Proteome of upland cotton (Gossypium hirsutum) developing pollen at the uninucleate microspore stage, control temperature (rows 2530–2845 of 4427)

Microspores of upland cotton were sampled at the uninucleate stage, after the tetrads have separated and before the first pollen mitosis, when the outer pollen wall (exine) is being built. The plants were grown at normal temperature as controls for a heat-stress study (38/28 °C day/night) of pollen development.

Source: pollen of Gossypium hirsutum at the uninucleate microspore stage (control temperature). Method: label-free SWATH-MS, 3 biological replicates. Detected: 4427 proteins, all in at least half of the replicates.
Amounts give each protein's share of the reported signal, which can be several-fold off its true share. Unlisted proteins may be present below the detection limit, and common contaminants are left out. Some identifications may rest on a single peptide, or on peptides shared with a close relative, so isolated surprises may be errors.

• A0A1U8HH53 | 27 ppm
• LOC107960412 (glucan endo-1,3-beta-D-glucosidase) [A0A1U8PPH7] | 27 ppm
• LOC107889646 (Tropinone reductase homolog) [A0A1U8HUE5] | 27 ppm
• LOC107914611 (Protein SGT1 homolog) [A0A1U8KEP7] | 27 ppm
• LOC107909316 (ferroxidase) [A0A1U8JPW0] | 27 ppm
• LOC107955470 (Protein OSB2, chloroplastic) [A0A1U8P6B0] | 27 ppm
• LOC107925923 (hydroxymethylglutaryl-CoA lyase) [A0A1U8LFL0] | 27 ppm
• A0A1U8NDY4 | 27 ppm
• LOC107943452 (Chloroplast envelope quinone oxidoreductase homolog) [A0A1U8N4D8] | 27 ppm
• A0A1U8IS85 | 27 ppm
• LOC107922565 (Transcription initiation factor TFIID subunit 15) [A0A1U8L0G9] | 27 ppm
• LOC107899510 (Polyadenylate-binding protein) [A0A1U8IRK5] | 27 ppm
• LOC107897637 (NADH dehydrogenase [ubiquinone] 1 alpha subcomplex subunit 8-B) [A0A1U8IQE0] | 27 ppm
• A0A1U8J2F9 | 27 ppm
• LOC107900169 (Fasciclin-like arabinogalactan protein 14) [A0A1U8ITG3] | 27 ppm
• LOC107958244 (Thioredoxin-like protein CXXS1) [A0A1U8PGW3] | 27 ppm
• A4L9I4 (Putative caffeic acid methyltransferase) | 27 ppm
• GT1 (Trihelix transcription factor) [A0A218KFA7] | 27 ppm
• LOC107942765 (Coiled-coil domain-containing protein 12) [A0A1U8MYU6] | 27 ppm
• LOC107930937 (Acyl-CoA-binding domain-containing protein 4) [A0A1U8LY55] | 27 ppm
• LOC107954034 (Fimbrin-5) [A0A1U8P1K5] | 27 ppm
• LOC107934541 (Tropinone reductase homolog At5g06060) [A0A1U8M6R8] | 27 ppm
• LOC107924227 (CAAX prenyl protease) [A0A1U8L624] | 27 ppm
• LOC107957322 (UPF0613 protein PB24D3.06c) [A0A1U8PAY8] | 27 ppm
• LOC107905745 (Uncharacterized protein At3g52155, chloroplastic isoform X2) [A0A1U8JCC7] | 27 ppm
• LOC107890826 (Cysteine and histidine-rich domain-containing protein RAR1) [A0A1U8HY04] | 27 ppm
• LOC107915962 (Annexin) [A0A1U8KDP5] | 27 ppm
• LOC107953542 (aminobutyraldehyde dehydrogenase) [A0A1U8NZH3] | 27 ppm
• LOC107909129 (Single-stranded DNA-binding protein WHY2, mitochondrial) [A0A1U8JP46] | 27 ppm
• LOC107889104 (Phosphotransferase) [A0A1U8HSB5] | 27 ppm
• LOC107914586 (Geranylgeranyl pyrophosphate synthase, chloroplastic isoform X1) [A0A1U8KDJ1] | 27 ppm
• LOC107899967 (SNW/SKI-interacting protein A) [A0A1U8ISZ8] | 27 ppm
• LOC107904167 (Protein BTR1 isoform X3) [A0A1U8JB94] | 27 ppm
• LOC107928382 (Iron-sulfur cluster assembly protein) [A0A1U8LKG7] | 27 ppm
• LOC107900587 (Aminomethyltransferase) [A0A1U8IUH7] | 27 ppm
• LOC107938962 (BAG family molecular chaperone regulator 4 isoform X1) [A0A1U8MQ56] | 26 ppm
• LOC107932666 (Elongation factor 2) [A0A1U8M065] | 26 ppm
• LOC107900994 (Conserved oligomeric Golgi complex subunit 3) [A0A1U8IW47] | 26 ppm
• LOC107911579 (Cysteine synthase) [A0A1U8JXA7] | 26 ppm
• LOC107926313 (Heat shock 70 kDa protein 16) [A0A1U8LDF3] | 26 ppm
• LOC107913677 (60S ribosomal protein L30) [A0A1U8K5S1] | 26 ppm
• LOC107907001 (Uncharacterized protein isoform X1) [A0A1U8JHD2] | 26 ppm
• LOC107936204 (Pleckstrin homology domain-containing protein 1-like) [A0A1U8MFS0] | 26 ppm
• LOC107906123 (60S ribosomal protein L28-1) [A0A1U8JJL2] | 26 ppm
• LOC107935333 (Uncharacterized protein At2g39795, mitochondrial) [A0A1U8MCV8] | 26 ppm
• LOC107950181 (CBS domain-containing protein CBSCBSPB5 isoform X3) [A0A1U8NR76] | 26 ppm
• LOC107890897 (26S proteasome regulatory subunit 6B homolog) [A0A1U8HYA8] | 26 ppm
• LOC107923046 (Exosome complex component RRP41 homolog) [A0A1U8L6H2] | 26 ppm
• A0A1U8NPJ2 | 26 ppm
• LOC107940645 (inorganic diphosphatase) [A0A1U8MRX3] | 26 ppm
• LOC107902972 (Eukaryotic translation initiation factor 2A) [A0A1U8J2J6] | 26 ppm
• LOC107920890 (40S ribosomal protein S13) [A0A1U8KZJ7] | 26 ppm
• LOC107891758 (Splicing factor SF3a60 homolog) [A0A1U8I7F5] | 26 ppm
• LOC107958779 (Stress-response A/B barrel domain-containing protein UP3 isoform X3) [A0A1U8PIL4] | 26 ppm
• LOC121203067 (LOW QUALITY PROTEIN: bifunctional protein FolD 4, chloroplastic-like) [A0A1U8KI02] | 26 ppm
• LOC107949172 (Uncharacterized isomerase BH0283) [A0A1U8NKL9] | 26 ppm
• LOC107900853 (Transducin beta-like protein 2) [A0A1U8IVD4] | 26 ppm
• LOC107920341 (Serine/arginine-rich splicing factor SC35) [A0A1U8KSQ9] | 26 ppm
• LOC107904382 (Protein farnesyltransferase/geranylgeranyltransferase type-1 subunit alpha) [A0A1U8J7C3] | 26 ppm
• LOC107950247 (Eukaryotic translation initiation factor 3 subunit G) [A0A1U8NR51] | 26 ppm
• LOC107891399 (Dicarboxylate transporter 1, chloroplastic) [A0A1U8I7G3] | 26 ppm
• A0A1U8JQY1 | 26 ppm
• LOC107914996 (Small ribosomal subunit protein eS1) [A0A1U8KFT2] | 26 ppm
• LOC107927517 (60S ribosomal protein L5 isoform X2) [A0A1U8LLN0] | 26 ppm
• LOC107920816 (Inorganic pyrophosphatase TTM2) [A0A1U8J381] | 26 ppm
• LOC107929946 (Vacuolar protein sorting-associated protein 2 homolog 1) [A0A1U8LQX4] | 26 ppm
• LOC107893744 (Plant/F25P12-18 protein) [A0A1U8IDB5] | 26 ppm
• LOC107893464 (CHD3-type chromatin-remodeling factor PICKLE isoform X3) [A0A1U8I6V8] | 26 ppm
• LOC107945773 (Hexosyltransferase) [A0A1U8NC20] | 26 ppm
• TMT (Gamma-tocopherol methyltransferase) [Q1PBH5] | 26 ppm
• LOC107943709 (Oxysterol-binding protein-related protein 3A) [A0A1U8N1L0] | 26 ppm
• LOC107910085 (Cysteine proteinase inhibitor 1) [A0A1U8JSS5] | 26 ppm
• LOC107912764 (Histone chaperone ASF1B) [A0A1U8K6F8] | 25 ppm
• LOC107908166 (Subtilisin-like protease SBT4.15 isoform X1) [A0A1U8JKV0] | 25 ppm
• LOC107931074 (Vesicle transport protein) [A0A1U8LUU8] | 25 ppm
• TF3 (Transcription factor TF3) [A6YSM8] | 25 ppm
• LOC107949794 (Uncharacterized protein At2g39795, mitochondrial) [A0A1U8NLZ2] | 25 ppm
• LOC107929365 (Uncharacterized protein isoform X2) [A0A1U8LSR0] | 25 ppm
• LOC107948788 (Protein DJ-1 homolog B) [A0A1U8NLZ1] | 25 ppm
• LOC107909546 (4-sulfomuconolactone hydrolase) [A0A1U8JQU7] | 25 ppm
• LOC107917168 (Glycine-rich protein 23-like) [A0A1U8KMU2] | 25 ppm
• LOC107919834 (Polyadenylate-binding protein RBP45C-like) [A0A1U8KQG4] | 25 ppm
• LOC107962449 (DUF4057 domain-containing protein) [A0A1U8PT69] | 25 ppm
• LOC107945465 (Uncharacterized protein isoform X1) [A0A1U8N7M6] | 25 ppm
• LOC107942828 (DUF21 domain-containing protein At4g14240) [A0A1U8MZ06] | 25 ppm
• LOC107952123 (2-C-methyl-D-erythritol 2,4-cyclodiphosphate synthase) [A0A1U8NY29] | 25 ppm
• LOC107906317 (Transmembrane 9 superfamily member) [A0A1U8JEQ5] | 25 ppm
• A0A1U8N4X3 | 25 ppm
• LOC107905130 (protein-serine/threonine phosphatase) [A0A1U8JA36] | 25 ppm
• LOC107886527 (Eukaryotic translation initiation factor 4B2) [A0A1U8HRQ7] | 25 ppm
• LOC107942262 (Protein RCC2 isoform X1) [A0A1U8MX18] | 25 ppm
• LOC107953757 (LOW QUALITY PROTEIN: trafficking protein particle complex II-specific subunit 120 homolog) [A0A1U8P0A6] | 25 ppm
• LOC107911949 (Peroxisomal membrane protein 11C) [A0A1U8JYV1] | 25 ppm
• LOC107905624 ((S)-8-oxocitronellyl enol synthase CYC2) [A0A1U8JBW9] | 25 ppm
• LOC107938355 (Mitochondrial dicarboxylate/tricarboxylate transporter DTC) [A0A1U8MJK8] | 25 ppm
• LOC107938341 (Actin-related protein 7) [A0A1U8MJG8] | 25 ppm
• LOC107925904 (Phosphopantothenate--cysteine ligase 2) [A0A1U8LC00] | 25 ppm
• LOC107944618 (Calcineurin B-like protein) [A0A1U8N497] | 25 ppm
• LOC107948782 (Multiple organellar RNA editing factor 8, chloroplastic/mitochondrial) [A0A1U8NLL0] | 25 ppm
• A0A1U8NUM0 | 25 ppm
• LOC107920245 (26S proteasome regulatory subunit 6B homolog) [A0A1U8KWA4] | 25 ppm
• LOC107916305 (Peroxidase) [A0A1U8KEZ6] | 25 ppm
• LOC107948260 (Carboxypeptidase) [A0A1U8NGY4] | 25 ppm
• A0A1U8I1Q9 | 25 ppm
• LOC107903729 (21 kDa protein) [A0A1U8J4V0] | 25 ppm
• LOC107899439 (Uncharacterized protein isoform X2) [A0A1U8IRB0] | 25 ppm
• LOC107922073 (ATP-dependent zinc metalloprotease FTSH, chloroplastic) [A0A1U8KYC4] | 25 ppm
• LOC107938613 (PH and SEC7 domain-containing protein isoform X2) [A0A1U8MP86] | 25 ppm
• D2D2Z5 (fructokinase) | 25 ppm
• LOC107929916 (Brefeldin A-inhibited guanine nucleotide-exchange protein 5 isoform X2) [A0A1U8LU43] | 25 ppm
• LOC107913678 (Uncharacterized protein isoform X2) [A0A1U8KB20] | 25 ppm
• LOC107888802 (DNA damage-repair/toleration protein DRT102) [A0A1U8HRA6] | 25 ppm
• LOC107953591 (Succinate dehydrogenase assembly factor 2, mitochondrial) [A0A1U8NZP0] | 25 ppm
• LOC107904718 (Annexin) [A0A1U8J8K4] | 25 ppm
• LOC107961923 (Protein ILITYHIA) [A0A1U8PQX8] | 25 ppm
• LOC107891292 (Zinc finger CCCH domain-containing protein 30) [A0A1U8HZV0] | 25 ppm
• LOC107937948 (Two-on-two hemoglobin-3) [A0A1U8MI28] | 25 ppm
• LOC107949011 (50S ribosomal protein L15) [A0A1U8NK16] | 25 ppm
• LOC107917754 (Carbamoyl phosphate synthase arginine-specific large chain, chloroplastic) [A0A1U8KNG0] | 25 ppm
• LOC107958363 (Subtilisin-like protease SBT1.4) [A0A1U8PH25] | 25 ppm
• A0A1U8JTB0 | 25 ppm
• A0A1U8JAB0 | 25 ppm
• A0A1U8HS58 | 25 ppm
• LOC107903322 (non-specific serine/threonine protein kinase) [A0A1U8J3D3] | 25 ppm
• LOC107890945 (pyruvate decarboxylase) [A0A1U8HYE7] | 24 ppm
• LOC107897148 (Protein maph-9) [A0A1U8IQ52] | 24 ppm
• LOC107961827 (Mitotic spindle checkpoint protein MAD1 isoform X1) [A0A1U8PQM1] | 24 ppm
• A0A1U8NP17 | 24 ppm
• MPK18 (Mitogen-activated protein kinase) [A0A0A7R547] | 24 ppm
• LOC107913825 (Plasma membrane ATPase) [A0A1U8K630] | 24 ppm
• LOC107930173 (Uncharacterized protein LOC107930173) [A0A1U8LUY7] | 24 ppm
• LOC107902325 (60S ribosomal protein L13a-4) [A0A1U8J5X9] | 24 ppm
• G1JRK6 (Sucrose synthase) | 24 ppm
• LOC107886792 (Nicotianamine aminotransferase 1) [A0A1U8HJW8] | 24 ppm
• LOC107941535 (Polyadenylate-binding protein) [A0A1U8MYA2] | 24 ppm
• LOC107930951 (40S ribosomal protein S13) [A0A1U8LXS9] | 24 ppm
• LOC107920589 (Ubiquitin receptor RAD23) [A0A1U8KXV6] | 24 ppm
• A0A1U8JL64 | 24 ppm
• LOC107942729 (Pyruvate kinase) [A0A1U8MYL4] | 24 ppm
• A0A1U8KAU2 | 24 ppm
• LOC107917858 (GrpE protein homolog) [A0A1U8KJS4] | 24 ppm
• LOC107924650 (DNA replication licensing factor MCM7) [A0A1U8LBB4] | 24 ppm
• D2D331 (Starch synthase, chloroplastic/amyloplastic) | 24 ppm
• A0A1U8NZ92 | 24 ppm
• A0A1U8KRE3 | 24 ppm
• LOC107928093 (DNA-directed RNA polymerase subunit) [A0A1U8LNH6] | 24 ppm
• LOC107927151 (Lactoylglutathione lyase) [A0A1U8LGC0] | 24 ppm
• LOC107903433 (C2 domain-containing protein) [A0A1U8J3R6] | 24 ppm
• LOC107929474 (Uncharacterized protein) [A0A1U8LT58] | 24 ppm
• LOC107958294 (Large ribosomal subunit protein uL4m) [A0A1U8PH21] | 24 ppm
• LOC107895027 (Superoxide dismutase [Cu-Zn]) [A0A1U8IBW9] | 24 ppm
• LOC107915465 (60S ribosomal protein L13) [A0A1U8KC92] | 24 ppm
• LOC107932150 (Peptide-methionine (R)-S-oxide reductase) [A0A1U8LYC4] | 24 ppm
• LOC107914202 (serine C-palmitoyltransferase) [A0A1U8K7P2] | 24 ppm
• LOC107962177 (cyclin-dependent kinase) [A0A1U8PS00] | 24 ppm
• LOC107929141 (Uncharacterized protein) [A0A1U8LN07] | 24 ppm
• LOC107921287 (inorganic diphosphatase) [A0A1U8KW47] | 24 ppm
• LOC107961618 (Flowering time control protein FPA) [A0A1U8PSB0] | 24 ppm
• LOC107939573 (Glycine-rich domain-containing protein 1 isoform X1) [A0A1U8MS88] | 24 ppm
• LOC107925006 (NADH:ubiquinone reductase (non-electrogenic)) [A0A1U8LD20] | 24 ppm
• LOC107945884 (Uncharacterized protein) [A0A1U8NC54] | 24 ppm
• LOC107924137 (SMP-30/Gluconolactonase/LRE-like region domain-containing protein) [A0A1U8L5Q6] | 24 ppm
• LOC107933487 (AP-4 complex subunit epsilon) [A0A1U8M6P3] | 24 ppm
• LOC107922116 (Coiled-coil domain-containing protein 124) [A0A1U8KYE5] | 24 ppm
• LOC107934027 (Villin-2) [A0A1U8M510] | 24 ppm
• LOC107913952 (Auxin-repressed 12.5 kDa protein isoform X2) [A0A1U8KAY0] | 24 ppm
• A0A1U8L3R4 | 24 ppm
• LOC107955135 (Tropinone reductase homolog At5g06060) [A0A1U8P7Y2] | 24 ppm
• LMWHSP2 (17.5 kDa class I heat shock protein-like) [A8WCV1] | 24 ppm
• LOC107922802 (Protease Do-like 1, chloroplastic) [A0A1U8L1H0] | 24 ppm
• LOC107901318 (Topless-related protein 4 isoform X2) [A0A1U8J3G8] | 23 ppm
• LOC107893489 (Uncharacterized protein At2g24330) [A0A1U8I6Y7] | 23 ppm
• LOC107945202 (assimilatory sulfite reductase (ferredoxin)) [A0A1U8N657] | 23 ppm
• LOC107930352 (Berberine bridge enzyme-like 10) [A0A1U8LW51] | 23 ppm
• LOC107955099 (Polyadenylate-binding protein 1 isoform X1) [A0A1U8P506] | 23 ppm
• LOC107955062 (glucan endo-1,3-beta-D-glucosidase) [A0A1U8P562] | 23 ppm
• LOC107918405 (Indole-3-acetic acid-amido synthetase GH3.17) [A0A1U8KM03] | 23 ppm
• LOC107946337 (Aconitate hydratase) [A0A1U8NE29] | 23 ppm
• LOC107933011 (3-hydroxyisobutyryl-CoA hydrolase) [A0A1U8M514] | 23 ppm
• LOC107900776 (Cytochrome c oxidase subunit 6b-1 isoform X1) [A0A1U8J176] | 23 ppm
• LOC107905797 (Phosphotransferase) [A0A1U8JCK6] | 23 ppm
• A0A1U8NK81 | 23 ppm
• LOC107950204 (ATP-dependent zinc metalloprotease FTSH 7, chloroplastic) [A0A1U8NQZ9] | 23 ppm
• LOC107922521 (Ribonuclease P protein subunit p25-like protein isoform X1) [A0A1U8L4R3] | 23 ppm
• LOC107957271 (LOW QUALITY PROTEIN: probable xyloglucan endotransglucosylase/hydrolase protein 21) [A0A1U8PD95] | 23 ppm
• LOC107910269 (Lysine--tRNA ligase) [A0A1U8JTE6] | 23 ppm
• LOC107951522 (Uncharacterized protein C57A10.07) [A0A1U8NSX1] | 23 ppm
• LOC107926848 (Calcium-dependent phosphotriesterase superfamily protein) [A0A1U8LJB9] | 23 ppm
• LOC107928911 (Vacuolar sorting protein 18) [A0A1U8LM50] | 23 ppm
• LOC107913264 (Subtilisin-like protease SBT1.7) [A0A1U8K442] | 23 ppm
• LOC107913171 (Single-stranded DNA-binding protein) [A0A1U8K3V4] | 23 ppm
• A0A1U8PMK7 | 23 ppm
• LOC107927491 (Probable transcription factor PosF21) [A0A1U8LKS8] | 23 ppm
• LOC107961561 (60S ribosomal protein L5 isoform X2) [A0A1U8PSA4] | 23 ppm
• LOC107958155 (Probable isoaspartyl peptidase/L-asparaginase 2) [A0A1U8PGK0] | 23 ppm
• LOC107903742 (Fruit protein pKIWI502) [A0A1U8J502] | 23 ppm
• LOC107957236 (peptidylprolyl isomerase) [A0A1U8PD34] | 23 ppm
• A0A1U8PCD8 | 23 ppm
• LOC107895146 (Uncharacterized protein isoform X1) [A0A1U8ICR6] | 23 ppm
• LOC107911917 (Brefeldin A-inhibited guanine nucleotide-exchange protein 2) [A0A1U8K345] | 23 ppm
• LOC107905006 (DNA ligase 1) [A0A1U8J9M6] | 23 ppm
• atpF (ATP synthase subunit b, chloroplastic) [H9LG55] | 23 ppm
• LOC107893398 (Ran-binding protein 1 homolog a) [A0A1U8IC60] | 23 ppm
• LOC107946885 (Protein MEI2-like 1) [A0A1U8NCX1] | 23 ppm
• LOC107890777 (Acyl-CoA-binding domain-containing protein 1) [A0A1U8HXS4] | 23 ppm
• LOC107957898 (peptidylprolyl isomerase) [A0A1U8PFF1] | 23 ppm
• LOC107962505 (glutathione-specific gamma-glutamylcyclotransferase) [A0A1U8PVK6] | 23 ppm
• LOC107933120 (Protein tas) [A0A1U8M1T7] | 23 ppm
• LOC107918454 (Chalcone-flavonone isomerase family protein) [A0A1U8KM56] | 23 ppm
• LOC107954336 (4-(cytidine 5'-diphospho)-2-C-methyl-D-erythritol kinase) [A0A1U8P2M4] | 23 ppm
• LOC107927580 (glutamate--tRNA ligase) [A0A1U8LHS9] | 23 ppm
• A0A1U8IFW2 | 23 ppm
• LOC107920020 (Zeta-carotene desaturase) [A0A1U8KW53] | 23 ppm
• CCoAMOT2 (Caffeoyl CoA O-methyltransferase 2) [E3NZI8] | 23 ppm
• LOC107888387 (Transmembrane 9 superfamily member) [A0A1U8HX84] | 23 ppm
• LOC107910621 (Biotin carboxylase) [A0A1U8K0D7] | 23 ppm
• LOC107910614 (Chaperone protein DnaJ isoform X1) [A0A1U8JUU1] | 23 ppm
• LOC107916181 (Peroxisomal fatty acid beta-oxidation multifunctional protein MFP2) [A0A1U8KIN9] | 23 ppm
• LOC107948426 (DNA polymerase delta small subunit) [A0A1U8NHA2] | 23 ppm
• LOC107895045 (Large ribosomal subunit protein uL6c) [A0A1U8IIM4] | 23 ppm
• LOC107941809 (GDSL esterase/lipase At1g29660) [A0A1U8MVQ0] | 23 ppm
• LOC107950321 (Eukaryotic translation initiation factor 3 subunit G) [A0A1U8NRD0] | 22 ppm
• LOC107903724 (Protein DJ-1 homolog B) [A0A1U8J4X7] | 22 ppm
• LOC107940446 (Delta(3)-Delta(2)-enoyl-CoA isomerase) [A0A1U8MUX2] | 22 ppm
• LOC107926231 (glucose-6-phosphate 1-epimerase) [A0A1U8LD47] | 22 ppm
• LOC107923906 (tripeptidyl-peptidase II) [A0A1U8L4M4] | 22 ppm
• LOC107915761 (Outer envelope protein 61-like) [A0A1U8KI99] | 22 ppm
• LOC107906016 (glucose-6-phosphate 1-epimerase) [A0A1U8JDJ3] | 22 ppm
• LOC107900963 (Nucleolin 1) [A0A1U8J1Z8] | 22 ppm
• A0A1U8J1C0 | 22 ppm
• LOC107942363 (Glycosyltransferase) [A0A1U8N102] | 22 ppm
• A0A1U8M3V5 | 22 ppm
• LOC107938131 (Endoplasmin homolog) [A0A1U8MIL8] | 22 ppm
• LOC107942868 (Peptidyl-prolyl cis-trans isomerase CYP40) [A0A1U8N2R3] | 22 ppm
• LOC107926808 (Uncharacterized protein) [A0A1U8LJ61] | 22 ppm
• LOC107922009 (AT-hook motif nuclear-localized protein) [A0A1U8L2S6] | 22 ppm
• LOC107933651 (Coatomer subunit zeta) [A0A1U8M786] | 22 ppm
• LOC107911999 (Synechocystis YCF37-like) [A0A1U8K3E7] | 22 ppm
• LOC107891097 (UDP-glucose:glycoprotein glucosyltransferase) [A0A1U8I677] | 22 ppm
• LOC107891125 (DnaJ protein P58IPK homolog) [A0A1U8HZ60] | 22 ppm
• LOC107934995 (Thioredoxin M3, chloroplastic isoform X2) [A0A1U8MBT2] | 22 ppm
• LOC107899272 (UDP-glucuronate decarboxylase) [A0A1U8IQN1] | 22 ppm
• LOC107939288 (50S ribosomal protein L7/L12) [A0A1U8MMM5] | 22 ppm
• LOC107897691 (RAN GTPase-activating protein 2) [A0A1U8IQK2] | 22 ppm
• LOC107924518 (Small glutamine-rich tetratricopeptide repeat-containing protein) [A0A1U8L7B2] | 22 ppm
• LOC107924701 (Large ribosomal subunit protein uL11c) [A0A1U8LBJ2] | 22 ppm
• LOC107941083 (Glyoxylate/hydroxypyruvate/pyruvate reductase 2KGR) [A0A1U8MTD4] | 22 ppm
• LOC107928566 (Protein RNA-directed DNA methylation 3-like) [A0A1U8LL54] | 22 ppm
• LOC107931157 (Probable calcium-binding protein CML21) [A0A1U8LV28] | 22 ppm
• LOC107889097 (Ubiquitin carboxyl-terminal hydrolase) [A0A1U8HSE6] | 22 ppm
• LOC107957012 (COP9 signalosome complex subunit 3) [A0A1U8PC98] | 22 ppm
• LOC107958924 (glycerophosphodiester phosphodiesterase) [A0A1U8PJ51] | 22 ppm
• LOC107906316 (Probable ADP-ribosylation factor GTPase-activating protein AGD13 isoform X1) [A0A1U8JKD9] | 22 ppm
• LOC107935404 (Endoplasmic reticulum transmembrane protein) [A0A1U8MD50] | 22 ppm
• LOC107962732 (SNW/SKI-interacting protein A) [A0A1U8PWG4] | 22 ppm
• A4GXB7 (Sucrose transporter 1) | 22 ppm
• LOC107914346 (50S ribosomal protein L7/L12) [A0A1U8KDJ0] | 22 ppm
• A0A1U8JYE6 | 22 ppm
• LOC107943115 (Glutamyl-tRNA(Gln) amidotransferase subunit B, chloroplastic/mitochondrial) [A0A1U8MZT7] | 22 ppm
• LOC107959854 (Universal stress protein A-like protein) [A0A1U8PJZ8] | 22 ppm
• LOC107928356 (Eukaryotic translation initiation factor 2D isoform X1) [A0A1U8LNJ9] | 22 ppm
• LOC107891319 (Transcription initiation factor IIB-2) [A0A1U8HZY2] | 22 ppm
• A0A1U8J9T6 | 22 ppm
• LOC107936475 (Anamorsin homolog) [A0A1U8MD38] | 22 ppm
• LOC107923386 (Ras-related protein RABD2a) [A0A1U8L7F6] | 21 ppm
• LOC107891731 (alpha,alpha-trehalose-phosphate synthase (UDP-forming)) [A0A1U8I1I2] | 21 ppm
• LOC107925085 (Vacuolar protein sorting-associated protein 54, chloroplastic) [A0A1U8LCM9] | 21 ppm
• LOC107945110 (Mitochondrial fission 1 protein) [A0A1U8N9K3] | 21 ppm
• A0A1U8ISY3 | 21 ppm
• LOC107891369 (histidinol-phosphate transaminase) [A0A1U8I5Z1] | 21 ppm
• LOC107894773 (ribose-5-phosphate isomerase) [A0A1U8IB90] | 21 ppm
• LOC107896585 (Uncharacterized protein isoform X4) [A0A1U8IGJ9] | 21 ppm
• LOC107925364 (Partner of Y14 and mago) [A0A1U8LA91] | 21 ppm
• LOC107897386 (Large ribosomal subunit protein uL29c) [A0A1U8IJR3] | 21 ppm
• LOC107901141 (60S ribosomal protein L31-like) [A0A1U8IWN7] | 21 ppm
• LOC107918341 (Ras-related protein RABA1f) [A0A1U8KRP0] | 21 ppm
• LOC107904275 (Ribosomal RNA-processing protein 42) [A0A1U8JBM5] | 21 ppm
• LOC107906055 (U6 snRNA-associated Sm-like protein LSm1) [A0A1U8JDP5] | 21 ppm
• LOC107914426 (1,3-beta-glucan synthase) [A0A1U8KCZ2] | 21 ppm
• LOC107915745 (glutamate--tRNA ligase) [A0A1U8KI66] | 21 ppm
• LOC107945300 (50S ribosomal protein L25) [A0A1U8N6K8] | 21 ppm
• LOC107890561 (Endochitinase EP3) [A0A1U8HWZ4] | 21 ppm
• LOC107957864 (Large ribosomal subunit protein mL53) [A0A1U8PF94] | 21 ppm
• LOC107951881 (GPCR-type G protein 1) [A0A1U8NX34] | 21 ppm
• LOC107932797 (DNA-directed RNA polymerases II and IV subunit 5A) [A0A1U8M4C2] | 21 ppm
• LOC107933114 (Stem-specific protein TSJT1) [A0A1U8M5E2] | 21 ppm
• Q6VAF4 (Tubulin beta-9 chain) | 21 ppm
• LOC107957964 (LOW QUALITY PROTEIN: 60S ribosomal protein L4) [A0A1U8PD65] | 21 ppm
• LOC107914298 (Aminopeptidase P1 isoform X3) [A0A1U8K841] | 21 ppm
• sdh3 (Succinate dehydrogenase subunit 3) [Q94FP4] | 21 ppm
• A0A1U8JMG7 | 21 ppm
• LOC107904667 (Eukaryotic peptide chain release factor GTP-binding subunit ERF3A isoform X1) [A0A1U8J8D1] | 21 ppm
• LOC107953541 (LOW QUALITY PROTEIN: FKBP12-interacting protein of 37 kDa) [A0A1U8NZS1] | 21 ppm
• LOC107904578 (UBA domain-containing protein) [A0A1U8J816] | 21 ppm
• LOC107914562 (alanine--glyoxylate transaminase) [A0A1U8K925] | 21 ppm
• LOC107920072 (Dynamin-related protein 1E) [A0A1U8KVM5] | 21 ppm
• LOC107952913 (histidine--tRNA ligase) [A0A1U8NXK8] | 21 ppm
• LOC107920771 (Subtilisin-like protease SBT3.17) [A0A1U8KUH1] | 21 ppm
• A0A1U8P7W8 | 21 ppm
• LOC107908941 (Dicarboxylate transporter 2.1, chloroplastic) [A0A1U8JSI6] | 21 ppm
• LOC107928218 (Uncharacterized protein LOC107925677) [A0A1U8LNZ1] | 21 ppm
• LOC107947021 (Glutathione peroxidase) [A0A1U8NDG9] | 21 ppm
• LOC107897922 (NADH dehydrogenase [ubiquinone] 1 beta subcomplex subunit 10-B-like) [A0A1U8IRG4] | 21 ppm
• LOC107888519 (DNA replication licensing factor MCM2) [A0A1U8HW27] | 21 ppm
• LOC107905710 (UPF0047 protein YjbQ) [A0A1U8JC93] | 21 ppm
• LOC107939587 (non-specific serine/threonine protein kinase) [A0A1U8MNJ8] | 21 ppm
• LOC107901515 (Mitochondrial import inner membrane translocase subunit TIM17-2) [A0A1U8J348] | 21 ppm
• LOC107937575 (Methyltransferase) [A0A1U8MGM5] | 21 ppm
• A0A1U8HHB1 | 21 ppm
• LOC107915840 (Uncharacterized protein isoform X1) [A0A1U8KIN6] | 21 ppm
• LOC107914790 (phenylalanine--tRNA ligase) [A0A1U8K9Z5] | 21 ppm
• LOC107888621 (Binding partner of ACD11 1-like isoform X2) [A0A1U8HQH6] | 21 ppm
• LOC107945993 (Vacuolar protein sorting-associated protein 51 homolog) [A0A1U8N993] | 21 ppm
• LOC107898300 (Elongation factor Ts, mitochondrial) [A0A1U8ISB0] | 21 ppm
• LOC107915986 (Uncharacterized protein At1g28695) [A0A1U8KDR8] | 21 ppm
• LOC107932396 (Serine/threonine-protein phosphatase 2A 65 kDa regulatory subunit A beta isoform-like) [A0A1U8M2I4] | 21 ppm